## Staphylococcus aureus SAUSA300_1650 – Uncharacterized protein [A0A0H2XFX6]

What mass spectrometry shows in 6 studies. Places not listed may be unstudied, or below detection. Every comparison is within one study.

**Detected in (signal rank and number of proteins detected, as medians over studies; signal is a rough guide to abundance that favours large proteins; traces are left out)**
cultured cells	#710 of 1400 (6 studies, 350 to 830)

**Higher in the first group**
6 µM L15 (5 h) vs DMSO, in Staphylococcus aureus USA300 Lac (JE2) cells: 1.7× (n=4)

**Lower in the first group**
growth in milk vs growth on bovine serum, in Staphylococcus aureus JE2 (MRSA) cultures grown on agar: 2.1× (n=5)